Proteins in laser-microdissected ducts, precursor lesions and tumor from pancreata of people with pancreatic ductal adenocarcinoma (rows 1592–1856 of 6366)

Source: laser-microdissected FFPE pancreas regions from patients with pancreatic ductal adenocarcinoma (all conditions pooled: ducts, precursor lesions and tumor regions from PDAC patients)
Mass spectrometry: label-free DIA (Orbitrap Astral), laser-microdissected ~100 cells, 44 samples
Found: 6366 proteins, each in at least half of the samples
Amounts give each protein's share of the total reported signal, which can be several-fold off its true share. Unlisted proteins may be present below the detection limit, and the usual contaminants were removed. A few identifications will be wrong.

| Rank | Gene | Accession | Name | Amount (ppm) | Found in |
| --- | --- | --- | --- | --- | --- |
| 1592 | SNX9 | Q9Y5X1 | Sorting nexin-9 | 83 | 44/44 |
| 1593 | STIM1 | Q13586 | Stromal interaction molecule 1 | 83 | 44/44 |
| 1594 | PAPSS2 | O95340 | Bifunctional 3'-phosphoadenosine 5'-phosphosulfate synthase 2 | 82 | 44/44 |
| 1595 | KIAA1217 | Q5T5P2 | Sickle tail protein homolog | 82 | 43/44 |
| 1596 | TOR4A | Q9NXH8 | Torsin-4A | 82 | 42/44 |
| 1597 | HPRT1 | P00492 | Hypoxanthine-guanine phosphoribosyltransferase | 82 | 43/44 |
| 1598 | GLRX3 | O76003 | Glutaredoxin-3 | 82 | 44/44 |
| 1599 | SYTL5 | Q8TDW5 | Synaptotagmin-like protein 5 | 82 | 35/44 |
| 1600 | HBD | P02042 | Hemoglobin subunit delta | 82 | 37/44 |
| 1601 | ARFIP1 | P53367 | Arfaptin-1 | 82 | 44/44 |
| 1602 | SSR3 | Q9UNL2 | Translocon-associated protein subunit gamma | 82 | 44/44 |
| 1603 | CNNM3 | Q8NE01 | Metal transporter CNNM3 | 82 | 42/44 |
| 1604 | PSMD6 | Q15008 | 26S proteasome non-ATPase regulatory subunit 6 | 82 | 44/44 |
| 1605 | PRSS3 | P35030 | Trypsin-3 | 82 | 44/44 |
| 1606 | BPNT1 | O95861 | 3'(2'),5'-bisphosphate nucleotidase 1 | 82 | 44/44 |
| 1607 | CRTAP | O75718 | Cartilage-associated protein | 82 | 36/44 |
| 1608 | BRIX1 | Q8TDN6 | Ribosome biogenesis protein BRX1 homolog | 82 | 44/44 |
| 1609 | EHD1 | Q9H4M9 | EH domain-containing protein 1 | 82 | 44/44 |
| 1610 | HEBP1 | Q9NRV9 | Heme-binding protein 1 | 82 | 44/44 |
| 1611 | GNA11 | P29992 | Guanine nucleotide-binding protein subunit alpha-11 | 81 | 44/44 |
| 1612 | CBX5 | P45973 | Chromobox protein homolog 5 | 81 | 44/44 |
| 1613 | CUL4B | Q13620 | Cullin-4B | 81 | 44/44 |
| 1614 | MTPN | P58546 | Myotrophin | 81 | 43/44 |
| 1615 | RBM47 | A0AV96 | RNA-binding protein 47 | 81 | 43/44 |
| 1616 | PABPC4 | Q13310 | Polyadenylate-binding protein 4 | 81 | 44/44 |
| 1617 | CHMP1A | Q9HD42 | Charged multivesicular body protein 1a | 81 | 43/44 |
| 1618 | PITHD1 | Q9GZP4 | PITH domain-containing protein 1 | 81 | 44/44 |
| 1619 | RAE1 | P78406 | mRNA export factor RAE1 | 81 | 43/44 |
| 1620 | SUGT1 | Q9Y2Z0 | Protein SGT1 homolog | 81 | 44/44 |
| 1621 | SEPTIN8 | Q92599 | Septin-8 | 81 | 44/44 |
| 1622 | GMFB | P60983 | Glia maturation factor beta | 81 | 44/44 |
| 1623 | AHCYL1 | O43865 | S-adenosylhomocysteine hydrolase-like protein 1 | 81 | 41/44 |
| 1624 | PTPN11 | Q06124 | Tyrosine-protein phosphatase non-receptor type 11 | 81 | 44/44 |
| 1625 | NID2 | Q14112 | Nidogen-2 | 81 | 41/44 |
| 1626 | RAB35 | Q15286 | Ras-related protein Rab-35 | 81 | 43/44 |
| 1627 | ITIH2 | P19823 | Inter-alpha-trypsin inhibitor heavy chain H2 | 81 | 36/44 |
| 1628 | BZW2 | Q9Y6E2 | eIF5-mimic protein 1 | 81 | 44/44 |
| 1629 | PPP1R10 | Q96QC0 | Serine/threonine-protein phosphatase 1 regulatory subunit 10 | 81 | 43/44 |
| 1630 | EIF3K | Q9UBQ5 | Eukaryotic translation initiation factor 3 subunit K | 81 | 44/44 |
| 1631 | CHERP | Q8IWX8 | Calcium homeostasis endoplasmic reticulum protein | 80 | 43/44 |
| 1632 | NT5E | P21589 | 5'-nucleotidase | 80 | 27/44 |
| 1633 | LRRFIP1 | Q32MZ4 | Leucine-rich repeat flightless-interacting protein 1 | 80 | 44/44 |
| 1634 | UACA | Q9BZF9 | Uveal autoantigen with coiled-coil domains and ankyrin repeats | 80 | 43/44 |
| 1635 | DENR | O43583 | Density-regulated protein | 80 | 44/44 |
| 1636 | CORO1A | P31146 | Coronin-1A | 80 | 42/44 |
| 1637 | SORBS3 | O60504 | Vinexin | 80 | 43/44 |
| 1638 | OLFML3 | Q9NRN5 | Olfactomedin-like protein 3 | 80 | 42/44 |
| 1639 | ATP6AP1 | Q15904 | V-type proton ATPase subunit S1 | 80 | 44/44 |
| 1640 | RANBP2 | P49792 | E3 SUMO-protein ligase RanBP2 | 80 | 44/44 |
| 1641 | PTRHD1 | Q6GMV3 | Putative peptidyl-tRNA hydrolase PTRHD1 | 80 | 43/44 |
| 1642 | GSTT1 | P30711 | Glutathione S-transferase theta-1 | 80 | 44/44 |
| 1643 | SNW1 | Q13573 | SNW domain-containing protein 1 | 80 | 44/44 |
| 1644 | AMPD2 | Q01433 | AMP deaminase 2 | 80 | 44/44 |
| 1645 | GRAMD4 | Q6IC98 | GRAM domain-containing protein 4 | 80 | 39/44 |
| 1646 | RANBP3 | Q9H6Z4 | Ran-binding protein 3 | 80 | 44/44 |
| 1647 | MCM5 | P33992 | DNA replication licensing factor MCM5 | 80 | 36/44 |
| 1648 | EIF4E | P06730 | Eukaryotic translation initiation factor 4E | 79 | 44/44 |
| 1649 | NUDCD1 | Q96RS6 | NudC domain-containing protein 1 | 79 | 44/44 |
| 1650 | REXO2 | Q9Y3B8 | Oligoribonuclease, mitochondrial | 79 | 44/44 |
| 1651 | DPYSL4 | O14531 | Dihydropyrimidinase-related protein 4 | 79 | 40/44 |
| 1652 | DNAJB11 | Q9UBS4 | DnaJ homolog subfamily B member 11 | 79 | 44/44 |
| 1653 | PECR | Q9BY49 | Peroxisomal trans-2-enoyl-CoA reductase | 79 | 32/44 |
| 1654 | NUP58 | Q9BVL2 | Nucleoporin p58/p45 | 79 | 41/44 |
| 1655 | AP3S1 | Q92572 | AP-3 complex subunit sigma-1 | 79 | 44/44 |
| 1656 | ALAD | P13716 | Delta-aminolevulinic acid dehydratase | 79 | 44/44 |
| 1657 | AKAP12 | Q02952 | A-kinase anchor protein 12 | 79 | 40/44 |
| 1658 | WDR77 | Q9BQA1 | Methylosome protein WDR77 | 79 | 43/44 |
| 1659 | PIN1 | Q13526 | Peptidyl-prolyl cis-trans isomerase NIMA-interacting 1 | 79 | 44/44 |
| 1660 | ATP6V1G1 | O75348 | V-type proton ATPase subunit G 1 | 79 | 44/44 |
| 1661 | DNAJA2 | O60884 | DnaJ homolog subfamily A member 2 | 79 | 44/44 |
| 1662 | PCCA | P05165 | Propionyl-CoA carboxylase alpha chain, mitochondrial | 79 | 43/44 |
| 1663 | TACSTD2 | P09758 | Tumor-associated calcium signal transducer 2 | 79 | 32/44 |
| 1664 | DCTN1 | Q14203 | Dynactin subunit 1 | 79 | 44/44 |
| 1665 | EIF1AY/EIF1AX | O14602 | Eukaryotic translation initiation factor 1A, Y-chromosomal | 78 | 44/44 |
| 1666 | RAD50 | Q92878 | DNA repair protein RAD50 | 78 | 44/44 |
| 1667 | RPS6KA3 | P51812 | Ribosomal protein S6 kinase alpha-3 | 78 | 44/44 |
| 1668 | PKP2 | Q99959 | Plakophilin-2 | 78 | 37/44 |
| 1669 | SURF4 | O15260 | Surfeit locus protein 4 | 78 | 42/44 |
| 1670 | AGRN | O00468 | Agrin | 78 | 44/44 |
| 1671 | ACOT1 | Q86TX2 | Acyl-coenzyme A thioesterase 1 | 78 | 44/44 |
| 1672 | MRPL12 | P52815 | Large ribosomal subunit protein bL12m | 78 | 44/44 |
| 1673 | AIDA | Q96BJ3 | Axin interactor, dorsalization-associated protein | 78 | 44/44 |
| 1674 | SYNE2 | Q8WXH0 | Nesprin-2 | 78 | 44/44 |
| 1675 | ATOX1 | O00244 | Copper transport protein ATOX1 | 78 | 43/44 |
| 1676 | SCRN1 | Q12765 | Secernin-1 | 78 | 44/44 |
| 1677 | ALCAM | Q13740 | CD166 antigen | 78 | 37/44 |
| 1678 | LUC7L3 | O95232 | Luc7-like protein 3 | 78 | 44/44 |
| 1679 | EFEMP1 | Q12805 | EGF-containing fibulin-like extracellular matrix protein 1 | 78 | 39/44 |
| 1680 | MACF1 | Q9UPN3 | Microtubule-actin cross-linking factor 1, isoforms 1/2/3/4/5 | 78 | 44/44 |
| 1681 | SLC3A2 | P08195 | Amino acid transporter heavy chain SLC3A2 | 78 | 44/44 |
| 1682 | SNTB2 | Q13425 | Beta-2-syntrophin | 78 | 44/44 |
| 1683 | SRPRA | P08240 | Signal recognition particle receptor subunit alpha | 77 | 44/44 |
| 1684 | LNPK | Q9C0E8 | Endoplasmic reticulum junction formation protein lunapark | 77 | 44/44 |
| 1685 | PRKAR1A | P10644 | cAMP-dependent protein kinase type I-alpha regulatory subunit | 77 | 44/44 |
| 1686 | GBE1 | Q04446 | 1,4-alpha-glucan-branching enzyme | 77 | 44/44 |
| 1687 | ACSL3 | O95573 | Fatty acid CoA ligase Acsl3 | 77 | 44/44 |
| 1688 | ACTG2 | P63267 | Actin, gamma-enteric smooth muscle | 77 | 38/44 |
| 1689 | FARSA | Q9Y285 | Phenylalanine--tRNA ligase alpha subunit | 77 | 44/44 |
| 1690 | GALNT7 | Q86SF2 | N-acetylgalactosaminyltransferase 7 | 77 | 44/44 |
| 1691 | GOLGB1 | Q14789 | Golgin subfamily B member 1 | 77 | 44/44 |
| 1692 | TUBG1 | P23258 | Tubulin gamma-1 chain | 77 | 44/44 |
| 1693 | NCKAP1 | Q9Y2A7 | Nck-associated protein 1 | 77 | 44/44 |
| 1694 | AIMP2 | Q13155 | Aminoacyl tRNA synthase complex-interacting multifunctional protein 2 | 77 | 43/44 |
| 1695 | ENDOD1 | O94919 | Endonuclease domain-containing 1 protein | 77 | 44/44 |
| 1696 | PFDN1 | O60925 | Prefoldin subunit 1 | 77 | 44/44 |
| 1697 | RNPS1 | Q15287 | RNA-binding protein with serine-rich domain 1 | 77 | 44/44 |
| 1698 | NDUFS6 | O75380 | NADH dehydrogenase [ubiquinone] iron-sulfur protein 6, mitochondrial | 77 | 44/44 |
| 1699 | ATAD3A | Q9NVI7 | ATPase family AAA domain-containing protein 3A | 76 | 44/44 |
| 1700 | DCTN3 | O75935 | Dynactin subunit 3 | 76 | 44/44 |
| 1701 | FDXR | P22570 | NADPH:adrenodoxin oxidoreductase, mitochondrial | 76 | 44/44 |
| 1702 | AIMP1 | Q12904 | Aminoacyl tRNA synthase complex-interacting multifunctional protein 1 | 76 | 44/44 |
| 1703 | COPS4 | Q9BT78 | COP9 signalosome complex subunit 4 | 76 | 44/44 |
| 1704 | AP3M1 | Q9Y2T2 | AP-3 complex subunit mu-1 | 76 | 44/44 |
| 1705 | PEPD | P12955 | Xaa-Pro dipeptidase | 76 | 44/44 |
| 1706 | DUSP3 | P51452 | Dual specificity protein phosphatase 3 | 76 | 44/44 |
| 1707 | TCEA1 | P23193 | Transcription elongation factor A protein 1 | 76 | 44/44 |
| 1708 | PGM2L1 | Q6PCE3 | Glucose 1,6-bisphosphate synthase | 76 | 43/44 |
| 1709 | CTSS | P25774 | Cathepsin S | 76 | 39/44 |
| 1710 | VPS36 | Q86VN1 | Vacuolar protein-sorting-associated protein 36 | 76 | 44/44 |
| 1711 | FADD | Q13158 | FAS-associated death domain protein | 76 | 43/44 |
| 1712 | UCHL1 | P09936 | Ubiquitin carboxyl-terminal hydrolase isozyme L1 | 76 | 41/44 |
| 1713 | TLN2 | Q9Y4G6 | Talin-2 | 76 | 44/44 |
| 1714 | ERBB2 | P04626 | Receptor tyrosine-protein kinase erbB-2 | 76 | 42/44 |
| 1715 | DLG1 | Q12959 | Disks large homolog 1 | 76 | 43/44 |
| 1716 | PLPBP | O94903 | Pyridoxal phosphate homeostasis protein | 76 | 44/44 |
| 1717 | STRAP | Q9Y3F4 | Serine-threonine kinase receptor-associated protein | 75 | 44/44 |
| 1718 | CPD | O75976 | Carboxypeptidase D | 75 | 42/44 |
| 1719 | SF3B4 | Q15427 | Splicing factor 3B subunit 4 | 75 | 44/44 |
| 1720 | SAE1 | Q9UBE0 | SUMO-activating enzyme subunit 1 | 75 | 44/44 |
| 1721 | KLC1 | Q07866 | Kinesin light chain 1 | 75 | 44/44 |
| 1722 | GRPEL1 | Q9HAV7 | GrpE protein homolog 1, mitochondrial | 75 | 44/44 |
| 1723 | DPP7 | Q9UHL4 | Dipeptidyl peptidase 2 | 75 | 42/44 |
| 1724 | PDIA5 | Q14554 | Protein disulfide-isomerase A5 | 75 | 44/44 |
| 1725 | NDUFS4 | O43181 | NADH dehydrogenase [ubiquinone] iron-sulfur protein 4, mitochondrial | 75 | 44/44 |
| 1726 | RBM17 | Q96I25 | Splicing factor 45 | 75 | 43/44 |
| 1727 | MRPS28 | Q9Y2Q9 | Small ribosomal subunit protein bS1m | 75 | 44/44 |
| 1728 | HM13 | Q8TCT9 | Signal peptide peptidase | 75 | 44/44 |
| 1729 | GATM | P50440 | Glycine amidinotransferase, mitochondrial | 75 | 27/44 |
| 1730 | COL4A1 | P02462 | Collagen alpha-1(IV) chain | 75 | 40/44 |
| 1731 | SMARCD2 | Q92925 | SWI/SNF-related matrix-associated actin-dependent regulator of chromatin subfamily D member 2 | 75 | 44/44 |
| 1732 | TMT1A | Q9H8H3 | Thiol S-methyltransferase TMT1A | 75 | 34/44 |
| 1733 | PAXX | Q9BUH6 | Protein PAXX | 75 | 42/44 |
| 1734 | TFRC | P02786 | Transferrin receptor protein 1 | 75 | 41/44 |
| 1735 | NUP107 | P57740 | Nuclear pore complex protein Nup107 | 74 | 44/44 |
| 1736 | PRKAB1 | Q9Y478 | 5'-AMP-activated protein kinase subunit beta-1 | 74 | 43/44 |
| 1737 | IRF2BP2 | Q7Z5L9 | Interferon regulatory factor 2-binding protein 2 | 74 | 44/44 |
| 1738 | SPATS2L | Q9NUQ6 | SPATS2-like protein | 74 | 44/44 |
| 1739 | SKIC8 | Q9GZS3 | Superkiller complex protein 8 | 74 | 44/44 |
| 1740 | TOMM34 | Q15785 | Mitochondrial import receptor subunit TOM34 | 74 | 43/44 |
| 1741 | SOD3 | P08294 | Extracellular superoxide dismutase [Cu-Zn] | 74 | 39/44 |
| 1742 | JPT1 | Q9UK76 | Jupiter microtubule associated homolog 1 | 74 | 44/44 |
| 1743 | WBP11 | Q9Y2W2 | WW domain-binding protein 11 | 74 | 44/44 |
| 1744 | PSMD4 | P55036 | 26S proteasome non-ATPase regulatory subunit 4 | 74 | 43/44 |
| 1745 | RNF213 | Q63HN8 | E3 ubiquitin-protein ligase RNF213 | 74 | 44/44 |
| 1746 | TMEM167A | Q8TBQ9 | Protein kish-A | 74 | 44/44 |
| 1747 | STOM | P27105 | Stomatin | 74 | 43/44 |
| 1748 | TRIQK | Q629K1 | Triple QxxK/R motif-containing protein | 74 | 38/44 |
| 1749 | PRPF6 | O94906 | Pre-mRNA-processing factor 6 | 74 | 44/44 |
| 1750 | DPP3 | Q9NY33 | Dipeptidyl peptidase 3 | 74 | 44/44 |
| 1751 | MAP7 | Q14244 | Ensconsin | 74 | 30/44 |
| 1752 | GTPBP4 | Q9BZE4 | GTP-binding protein 4 | 73 | 44/44 |
| 1753 | PNPT1 | Q8TCS8 | Polyribonucleotide nucleotidyltransferase 1, mitochondrial | 73 | 44/44 |
| 1754 | SGPL1 | O95470 | Sphingosine-1-phosphate lyase 1 | 73 | 44/44 |
| 1755 | SRSF5 | Q13243 | Serine/arginine-rich splicing factor 5 | 73 | 44/44 |
| 1756 | HNRNPLL | Q8WVV9 | Heterogeneous nuclear ribonucleoprotein L-like | 73 | 44/44 |
| 1757 | CPSF1 | Q10570 | Cleavage and polyadenylation specificity factor subunit 1 | 73 | 44/44 |
| 1758 | RHOT2 | Q8IXI1 | Mitochondrial Rho GTPase 2 | 73 | 44/44 |
| 1759 | LSM7 | Q9UK45 | U6 snRNA-associated Sm-like protein LSm7 | 73 | 44/44 |
| 1760 | PHF5A | Q7RTV0 | PHD finger-like domain-containing protein 5A | 73 | 44/44 |
| 1761 | USP24 | Q9UPU5 | Ubiquitin carboxyl-terminal hydrolase 24 | 73 | 44/44 |
| 1762 | PRPF31 | Q8WWY3 | U4/U6 small nuclear ribonucleoprotein Prp31 | 73 | 44/44 |
| 1763 | ABCF1 | Q8NE71 | ATP-binding cassette sub-family F member 1 | 73 | 44/44 |
| 1764 | IKBIP | Q70UQ0 | Inhibitor of nuclear factor kappa-B kinase-interacting protein | 73 | 35/44 |
| 1765 | MTARC2 | Q969Z3 | Mitochondrial amidoxime reducing component 2 | 73 | 38/44 |
| 1766 | DNAJA1 | P31689 | DnaJ homolog subfamily A member 1 | 73 | 43/44 |
| 1767 | MIA3 | Q5JRA6 | Transport and Golgi organization protein 1 homolog | 73 | 44/44 |
| 1768 | FKBP10 | Q96AY3 | Peptidyl-prolyl cis-trans isomerase FKBP10 | 73 | 31/44 |
| 1769 | XPO7 | Q9UIA9 | Exportin-7 | 73 | 44/44 |
| 1770 | NDUFA10 | O95299 | NADH dehydrogenase [ubiquinone] 1 alpha subcomplex subunit 10, mitochondrial | 73 | 42/44 |
| 1771 | GALNT4 | Q8N4A0 | Polypeptide N-acetylgalactosaminyltransferase 4 | 73 | 39/44 |
| 1772 | ECM1 | Q16610 | Extracellular matrix protein 1 | 73 | 39/44 |
| 1773 | TRAM1 | Q15629 | Translocating chain-associated membrane protein 1 | 73 | 44/44 |
| 1774 | SNX5 | Q9Y5X3 | Sorting nexin-5 | 72 | 44/44 |
| 1775 | PQBP1 | O60828 | Polyglutamine-binding protein 1 | 72 | 43/44 |
| 1776 | DPM1 | O60762 | Dolichol-phosphate mannosyltransferase subunit 1 | 72 | 43/44 |
| 1777 | IGHV3-15 | A0A0B4J1V0 | Immunoglobulin heavy variable 3-15 | 72 | 42/44 |
| 1778 | PLCH1 | Q4KWH8 | 1-phosphatidylinositol 4,5-bisphosphate phosphodiesterase eta-1 | 72 | 33/44 |
| 1779 | CTNNA2 | P26232 | Catenin alpha-2 | 72 | 39/44 |
| 1780 | HEXA | P06865 | Beta-hexosaminidase subunit alpha | 72 | 44/44 |
| 1781 | PPID | Q08752 | Peptidyl-prolyl cis-trans isomerase D | 72 | 44/44 |
| 1782 | MLPH | Q9BV36 | Melanophilin | 72 | 38/44 |
| 1783 | KIF13B | Q9NQT8 | Kinesin-like protein KIF13B | 72 | 44/44 |
| 1784 | PLCB3 | Q01970 | 1-phosphatidylinositol 4,5-bisphosphate phosphodiesterase beta-3 | 72 | 44/44 |
| 1785 | ACOT13 | Q9NPJ3 | Acyl-coenzyme A thioesterase 13 | 72 | 44/44 |
| 1786 | RTCA | O00442 | RNA 3'-terminal phosphate cyclase | 72 | 43/44 |
| 1787 | PPCS | Q9HAB8 | Phosphopantothenate--cysteine ligase | 72 | 44/44 |
| 1788 | CNN3 | Q15417 | Calponin-3 | 72 | 42/44 |
| 1789 | CSNK1A1 | P48729 | Casein kinase I isoform alpha | 71 | 44/44 |
| 1790 | CYBRD1 | Q53TN4 | Plasma membrane ascorbate-dependent reductase CYBRD1 | 71 | 42/44 |
| 1791 | DNAJC9 | Q8WXX5 | DnaJ homolog subfamily C member 9 | 71 | 44/44 |
| 1792 | TCOF1 | Q13428 | Treacle protein | 71 | 44/44 |
| 1793 | LLGL2 | Q6P1M3 | LLGL scribble cell polarity complex component 2 | 71 | 31/44 |
| 1794 | GIPC2 | Q8TF65 | PDZ domain-containing protein GIPC2 | 71 | 41/44 |
| 1795 | FN3KRP | Q9HA64 | Ketosamine-3-kinase | 71 | 42/44 |
| 1796 | YBX3 | P16989 | Y-box-binding protein 3 | 71 | 44/44 |
| 1797 | UBE2K | P61086 | Ubiquitin-conjugating enzyme E2 K | 71 | 44/44 |
| 1798 | QSOX1 | O00391 | Sulfhydryl oxidase 1 | 71 | 44/44 |
| 1799 | LMCD1 | Q9NZU5 | LIM and cysteine-rich domains protein 1 | 71 | 42/44 |
| 1800 | LRPAP1 | P30533 | Alpha-2-macroglobulin receptor-associated protein | 71 | 44/44 |
| 1801 | IAH1 | Q2TAA2 | Isoamyl acetate-hydrolyzing esterase 1 homolog | 71 | 44/44 |
| 1802 | TMEM63A | O94886 | Mechanosensitive cation channel TMEM63A | 71 | 40/44 |
| 1803 | EHD2 | Q9NZN4 | EH domain-containing protein 2 | 71 | 44/44 |
| 1804 | MAPRE2 | Q15555 | Microtubule-associated protein RP/EB family member 2 | 71 | 44/44 |
| 1805 | APOH | P02749 | Beta-2-glycoprotein 1 | 71 | 40/44 |
| 1806 | LMF2 | Q9BU23 | Lipase maturation factor 2 | 71 | 44/44 |
| 1807 | TMX4 | Q9H1E5 | Thioredoxin-related transmembrane protein 4 | 71 | 43/44 |
| 1808 | SEC16A | O15027 | Protein transport protein Sec16A | 70 | 44/44 |
| 1809 | APOL2 | Q9BQE5 | Apolipoprotein L2 | 70 | 44/44 |
| 1810 | HIP1R | O75146 | Huntingtin-interacting protein 1-related protein | 70 | 40/44 |
| 1811 | GALK1 | P51570 | Galactokinase | 70 | 44/44 |
| 1812 | RALB | P11234 | Ras-related protein Ral-B | 70 | 44/44 |
| 1813 | NUDCD2 | Q8WVJ2 | NudC domain-containing protein 2 | 70 | 44/44 |
| 1814 | SMARCC2 | Q8TAQ2 | SWI/SNF complex subunit SMARCC2 | 70 | 44/44 |
| 1815 | MYO5C | Q9NQX4 | Unconventional myosin-Vc | 70 | 42/44 |
| 1816 | PRP4K | Q13523 | Serine/threonine-protein kinase PRP4 homolog | 70 | 44/44 |
| 1817 | ZMYM2 | Q9UBW7 | Zinc finger MYM-type protein 2 | 70 | 38/44 |
| 1818 | SNX18 | Q96RF0 | Sorting nexin-18 | 70 | 44/44 |
| 1819 | PCCB | P05166 | Propionyl-CoA carboxylase beta chain, mitochondrial | 70 | 44/44 |
| 1820 | CD9 | P21926 | CD9 antigen | 70 | 43/44 |
| 1821 | MAP2K1 | Q02750 | Dual specificity mitogen-activated protein kinase kinase 1 | 70 | 43/44 |
| 1822 | EIF2B5 | Q13144 | Translation initiation factor eIF2B subunit epsilon | 70 | 44/44 |
| 1823 | SKIC2 | Q15477 | Superkiller complex protein 2 | 70 | 44/44 |
| 1824 | TSG101 | Q99816 | Tumor susceptibility gene 101 protein | 70 | 44/44 |
| 1825 | HNMT | P50135 | Histamine N-methyltransferase | 70 | 43/44 |
| 1826 | NOC3L | Q8WTT2 | Nucleolar complex protein 3 homolog | 70 | 42/44 |
| 1827 | SERPINB9 | P50453 | Serpin B9 | 70 | 44/44 |
| 1828 | SMARCA5 | O60264 | SWI/SNF-related matrix-associated actin-dependent regulator of chromatin subfamily A member 5 | 70 | 44/44 |
| 1829 | SIAE | Q9HAT2 | Sialate O-acetylesterase | 70 | 43/44 |
| 1830 | SEC23B | Q15437 | Protein transport protein Sec23B | 70 | 44/44 |
| 1831 | RBM42 | Q9BTD8 | RNA-binding protein 42 | 70 | 44/44 |
| 1832 | APEH | P13798 | Acylamino-acid-releasing enzyme | 70 | 44/44 |
| 1833 | HTATIP2 | Q9BUP3 | Protein HTATIP2 | 70 | 44/44 |
| 1834 | CRKL | P46109 | Crk-like protein | 70 | 44/44 |
| 1835 | RRS1 | Q15050 | Ribosome biogenesis regulatory protein homolog | 70 | 44/44 |
| 1836 | RBM10 | P98175 | RNA-binding protein 10 | 69 | 44/44 |
| 1837 | GIPC1 | O14908 | PDZ domain-containing protein GIPC1 | 69 | 44/44 |
| 1838 | VPS4A | Q9UN37 | Vacuolar protein sorting-associated protein 4A | 69 | 44/44 |
| 1839 | DNAJC11 | Q9NVH1 | DnaJ homolog subfamily C member 11 | 69 | 44/44 |
| 1840 | FUCA1 | P04066 | Tissue alpha-L-fucosidase | 69 | 37/44 |
| 1841 | BRI3BP | Q8WY22 | BRI3-binding protein | 69 | 38/44 |
| 1842 | IGF2BP2 | Q9Y6M1 | Insulin-like growth factor 2 mRNA-binding protein 2 | 69 | 44/44 |
| 1843 | UMPS | P11172 | Uridine 5'-monophosphate synthase | 69 | 44/44 |
| 1844 | METAP2 | P50579 | Methionine aminopeptidase 2 | 69 | 44/44 |
| 1845 | LTF | P02788 | Lactotransferrin | 69 | 44/44 |
| 1846 | MRE11 | P49959 | Double-strand break repair protein MRE11 | 69 | 44/44 |
| 1847 | RPE | Q96AT9 | Ribulose-phosphate 3-epimerase | 69 | 42/44 |
| 1848 | ARRB1 | P49407 | Beta-arrestin-1 | 69 | 39/44 |
| 1849 | EIPR1 | Q53HC9 | EARP and GARP complex-interacting protein 1 | 69 | 42/44 |
| 1850 | NDUFA8 | P51970 | NADH dehydrogenase [ubiquinone] 1 alpha subcomplex subunit 8 | 69 | 44/44 |
| 1851 | NHP2 | Q9NX24 | H/ACA ribonucleoprotein complex subunit 2 | 69 | 44/44 |
| 1852 | SF3A2 | Q15428 | Splicing factor 3A subunit 2 | 69 | 44/44 |
| 1853 | RABIF | P47224 | Guanine nucleotide exchange factor MSS4 | 69 | 42/44 |
| 1854 | SLC44A2 | Q8IWA5 | Choline transporter-like protein 2 | 69 | 43/44 |
| 1855 | CDH5 | P33151 | Cadherin-5 | 69 | 37/44 |
| 1856 | TRIP6 | Q15654 | Thyroid receptor-interacting protein 6 | 69 | 44/44 |